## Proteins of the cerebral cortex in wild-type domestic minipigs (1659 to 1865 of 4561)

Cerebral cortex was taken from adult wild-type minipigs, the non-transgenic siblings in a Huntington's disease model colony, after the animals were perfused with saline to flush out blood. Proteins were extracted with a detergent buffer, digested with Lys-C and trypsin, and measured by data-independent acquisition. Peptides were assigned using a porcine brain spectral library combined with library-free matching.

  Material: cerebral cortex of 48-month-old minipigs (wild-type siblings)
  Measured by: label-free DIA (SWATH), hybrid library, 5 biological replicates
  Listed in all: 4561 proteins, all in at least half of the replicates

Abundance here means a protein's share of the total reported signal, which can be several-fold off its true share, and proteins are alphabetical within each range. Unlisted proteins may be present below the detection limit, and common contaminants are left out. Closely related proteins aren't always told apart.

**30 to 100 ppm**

| gene | protein name |
| --- | --- |
| A0A287AJR4 | NHP2-like protein 1 |
| A0A287AMU3 | Myosin-10 |
| A0A4X1SUH2 |  |
| A0A5G2RH67 |  |
| AARSD1 | Alanyl-tRNA editing protein Aarsd1 |
| ACSF3 | Malonate--CoA ligase ACSF3, mitochondrial |
| ACSL3 | long-chain-fatty-acid--CoA ligase |
| AGFG1 | Arf-GAP domain and FG repeat-containing protein 1 |
| AGT | Angiotensinogen |
| AIMP1 | Aminoacyl tRNA synthetase complex interacting multifunctional protein 1 |
| AKT3 | non-specific serine/threonine protein kinase |
| ALAD | Delta-aminolevulinic acid dehydratase |
| ALDH18A1 | Delta-1-pyrroline-5-carboxylate synthase |
| ANP32E | Acidic leucine-rich nuclear phosphoprotein 32 family member |
| APOO | MICOS complex subunit |
| APRT | adenine phosphoribosyltransferase |
| ARFGAP1 | ADP-ribosylation factor GTPase-activating protein 1 |
| ARFGEF3 | ARFGEF family member 3 |
| ARHGAP44 | Rho GTPase-activating protein 44 |
| ARHGEF11 | Rho guanine nucleotide exchange factor 11 |
| ARL6IP5 | PRA1 family protein 3 |
| ARMC6 | Armadillo repeat-containing protein 6 |
| ARPC5 | Actin-related protein 2/3 complex subunit 5 |
| ASAH1 | ceramidase |
| ASAP1 | ArfGAP with SH3 domain, ankyrin repeat and PH domain 1 |
| ASPSCR1 | ASPSCR1 tether for SLC2A4, UBX domain containing |
| ATP6AP1 | ATPase H+ transporting accessory protein 1 |
| BCAS3 | BCAS3 microtubule associated cell migration factor |
| BCKDHB | 2-oxoisovalerate dehydrogenase subunit beta, mitochondrial |
| BRK1 | Protein BRICK1 |
| BRSK2 | BR serine/threonine kinase 2 |
| C2CD4C | C2 calcium-dependent domain-containing protein 4C |
| CACNA2D2 | Calcium voltage-gated channel auxiliary subunit alpha2delta 2 |
| CAMK1D | calcium/calmodulin-dependent protein kinase |
| CAMSAP3 | Calmodulin regulated spectrin associated protein family member 3 |
| CBS | Cystathionine beta-synthase |
| CCDC88A | Coiled-coil domain containing 88A |
| CCS | Copper chaperone for superoxide dismutase |
| CD59 | CD59 glycoprotein |
| CD99L2 | CD99 antigen-like protein 2 |
| CDH13 | Cadherin-13 |
| CDV3 | CDV3 homolog |
| CHMP4B | Charged multivesicular body protein 4B |
| CHORDC1 | Cysteine and histidine-rich domain-containing protein 1 |
| CNN1 | Calponin-1 |
| COMMD2 | COMM domain containing 2 |
| COMMD9 | COMM domain containing 9 |
| CORO7 | Coronin |
| CPPED1 | Calcineurin like phosphoesterase domain containing 1 |
| CRTAC1 | Cartilage acidic protein 1 |
| CSNK2A2 | Casein kinase II subunit alpha |
| CST3 | Cystatin C |
| CUL1 | Cullin-1 |
| DGKA | Diacylglycerol kinase alpha |
| DHRS4 | Dehydrogenase/reductase SDR family member 4 |
| DIP2C | Disco interacting C |
| DNAJC3 | DnaJ homolog subfamily C member 3 |
| DOCK4 | Dedicator of cytokinesis protein 4 |
| DYNC1I2 | Cytoplasmic dynein 1 intermediate chain 2 |
| EIF1B | Eukaryotic translation initiation factor 1b |
| EIF3C | Eukaryotic translation initiation factor 3 subunit C |
| EIF3E | Eukaryotic translation initiation factor 3 subunit E |
| EIF3I | Eukaryotic translation initiation factor 3 subunit I |
| EIF6 | Eukaryotic translation initiation factor 6 |
| EIPR1 | EARP and GARP complex-interacting protein 1 |
| EML1 | EMAP like 1 |
| EPHX1 | Epoxide hydrolase 1 |
| EPM2AIP1 | EPM2A interacting protein 1 |
| ETHE1 | Persulfide dioxygenase ETHE1, mitochondrial |
| EVL | Ena/VASP-like protein |
| EXOC3 | Exocyst complex component 3 |
| EXOC7 | Exocyst complex component 7 |
| FAAH | Fatty-acid amide hydrolase 1 |
| FABP5 | Fatty acid binding protein 5 |
| FKBP1B | peptidylprolyl isomerase |
| FKBP8 | peptidylprolyl isomerase |
| GABRA1 | Gamma-aminobutyric acid receptor subunit alpha-1 |
| GAD2 | Glutamate decarboxylase 2 |
| GAK | Cyclin-G-associated kinase |
| GBA3 | Cytosolic beta-glucosidase |
| GLMN | Glomulin, FKBP associated protein |
| GNPDA2 | Glucosamine-6-phosphate isomerase |
| GUCY1B1 | Guanylate cyclase soluble subunit beta-1 |
| HAPLN3 | Hyaluronan and proteoglycan link protein 3 |
| HEXA | Beta-hexosaminidase |
| HMGCL | hydroxymethylglutaryl-CoA lyase |
| HNRNPH3 | Heteroous nuclear ribonucleoprotein H3 |
| HPDL | 4-hydroxyphenylpyruvate dioxygenase |
| HSD17B12 | Very-long-chain 3-oxoacyl-CoA reductase |
| HTRA2 | Serine protease HTRA2, mitochondrial |
| I3LLX3 |  |
| IAH1 | Isoamyl acetate-hydrolyzing esterase 1 homolog |
| ISOC1 | Isochorismatase domain-containing protein 1 |
| ITGAV | Integrin alpha-V |
| KIAA1217 | KIAA1217 |
| KIF21B | Kinesin-like protein KIF21B |
| KYAT1 | Kynurenine--oxoglutarate transaminase 1 |
| LCMT1 | Leucine carboxyl methyltransferase 1 |
| LINGO1 | Leucine rich repeat and Ig domain containing 1 |
| LMAN2 | Lectin, mannose binding 2 |
| LOC100157017 | Glyoxylate reductase/hydroxypyruvate reductase |
| LRPAP1 | Alpha-2-macroglobulin receptor-associated protein |
| LRRC40 | Leucine-rich repeat protein SHOC-2 |
| MAGI2 | Membrane-associated guanylate kinase, WW and PDZ domain-containing protein 2 |
| MBLAC2 | Acyl-coenzyme A thioesterase MBLAC2 |
| MCCC2 | methylcrotonoyl-CoA carboxylase |
| MCU | Calcium uniporter protein |
| MECR | Enoyl-[acyl-carrier-protein] reductase, mitochondrial |
| MPC2 | Mitochondrial pyruvate carrier |
| MRAS | Muscle RAS onco homolog |
| MROH1 | Maestro heat like repeat family member 1 |
| MTMR1 | phosphatidylinositol-3,5-bisphosphate 3-phosphatase |
| MTMR9 | Myotubularin-related protein 9 |
| MVP | Major vault protein |
| NAA15 | N-alpha-acetyltransferase 15, NatA auxiliary subunit |
| NCK1 | Cytoplasmic protein |
| NRAS | GTPase NRas |
| NRXN1 | Neurexin-1 |
| NT5DC1 | 5'-nucleotidase domain-containing protein 1 |
| NTRK2 | Tyrosine-protein kinase receptor |
| NUCB1 | Nucleobindin-1 |
| NUTF2 | Nuclear transport factor 2 |
| OCRL | Inositol polyphosphate 5-phosphatase OCRL |
| PACS2 | Phosphofurin acidic cluster sorting protein 2 |
| PAM | Peptidylglycine alpha-amidating monooxygenase |
| PBDC1 | Polysaccharide biosynthesis domain containing 1 |
| PCNP | PEST proteolytic signal-containing nuclear protein |
| PDAP1 | PDGFA associated protein 1 |
| PDLIM1 | PDZ and LIM domain 1 |
| PFDN2 | Prefoldin subunit 2 |
| PKP4 | Plakophilin 4 |
| PLCB3 | 1-phosphatidylinositol 4,5-bisphosphate phosphodiesterase |
| PLCB4 | 1-phosphatidylinositol 4,5-bisphosphate phosphodiesterase |
| PLCD3 | Phosphoinositide phospholipase C |
| PON2 | Paraoxonase |
| PPM1B | Protein phosphatase 1B |
| PPP1R16A | Alanine aminotransferase 1 |
| PRELP | Prolargin |
| PRMT5 | Protein arginine N-methyltransferase 5 |
| PRNP | Major prion protein |
| PRPSAP2 | Phosphoribosyl pyrophosphate synthase-associated protein 2 |
| PTGES2 | Prostaglandin E synthase 2 |
| PURG | Purine-rich element-binding protein gamma |
| QKI | KH domain-containing RNA-binding protein QKI |
| RAB1B | Ras-related protein Rab-1B |
| RAB5A | Ras-related protein Rab-5A |
| RAB6A | RAB6A, member RAS onco family |
| RALGAPA1 | Ral GTPase activating protein catalytic subunit alpha 1 |
| RHOG | Rho-related GTP-binding protein RhoG |
| RHOT1 | Mitochondrial Rho GTPase |
| RNPS1 | Enoyl-CoA delta isomerase 1, mitochondrial |
| RO60 | RNA-binding protein RO60 |
| ROGDI | Protein rogdi homolog |
| RPL13A | Large ribosomal subunit protein uL13 |
| RPL15 | Ribosomal protein L15 |
| RPL27 | Large ribosomal subunit protein eL27 |
| RPL35 | Large ribosomal subunit protein uL29 |
| RPL9 | Large ribosomal subunit protein uL6 |
| RPN2 | Dolichyl-diphosphooligosaccharide--protein glycosyltransferase subunit 2 |
| RPS15A | Small ribosomal subunit protein uS8 |
| RPS19 | Small ribosomal subunit protein eS19 |
| RPS28 | Small ribosomal subunit protein eS28 |
| RSU1 | Ras suppressor protein 1 |
| RUFY2 | RUN and FYVE domain containing 2 |
| SART3 | Spliceosome associated factor 3, U4/U6 recycling protein |
| SCRN3 | Secernin 3 |
| SERPINB6 | Serpin B6 |
| SLC14A1 | Urea transporter 1 |
| SLC25A13 | Electrogenic aspartate/glutamate antiporter SLC25A13, mitochondrial |
| SMAP1 | Small ArfGAP 1 |
| SMYD5 | Protein-lysine N-trimethyltransferase SMYD5 |
| SORBS2 | Sorbin and SH3 domain containing 2 |
| SRSF7 | Serine/arginine-rich splicing factor 7 |
| STK32C | Serine/threonine-protein kinase 32C |
| STRN3 | Striatin-3 |
| STUB1 | E3 ubiquitin-protein ligase CHIP |
| STXBP5 | Syntaxin-binding protein 5 |
| SUCLG2 | Succinate--CoA ligase [GDP-forming] subunit beta, mitochondrial |
| SULT4A1 | Sulfotransferase |
| SUMO1 | Small ubiquitin-related modifier 1 |
| SUMO3 | Small ubiquitin-related modifier |
| SYN3 | Synapsin III |
| SYPL1 | Synaptophysin like 1 |
| TARDBP | TAR DNA-binding protein 43 |
| TAX1BP1 | Tax1 binding protein 1 |
| TBCE | Tubulin-specific chaperone E |
| TCAF1 | TRPM8 channel associated factor 1 |
| THEM6 | Protein THEM6 |
| THNSL1 | Threonine synthase-like 1 |
| TMX3 | Protein disulfide-isomerase TMX3 |
| TNPO1 | Transportin-1 |
| TNS1 | Tensin 1 |
| TPD52L1 | TPD52 like 1 |
| TPRG1L | Tumor protein p63 regulated 1 like |
| TRAPPC9 | Trafficking protein particle complex subunit 9 |
| TRIM36 | RING-type E3 ubiquitin transferase |
| TTC7B | Tetratricopeptide repeat protein 7B |
| TXNRD2 | thioredoxin-disulfide reductase (NADPH) |
| UBE2D2 | Ubiquitin-conjugating enzyme E2 D2 |
| UBE3A | Ubiquitin-protein ligase E3A |
| UBE3C | Ubiquitin-protein ligase E3C |
| UFC1 | Ubiquitin-fold modifier-conjugating enzyme 1 |
| VPS16 | Vacuolar protein sorting-associated protein 16 homolog |
| VPS33B | Vacuolar protein sorting-associated protein 33B |
| XPO7 | Exportin 7 |
| YKT6 | Synaptobrevin homolog YKT6 |
| ZNF462 | Zinc finger protein 462 |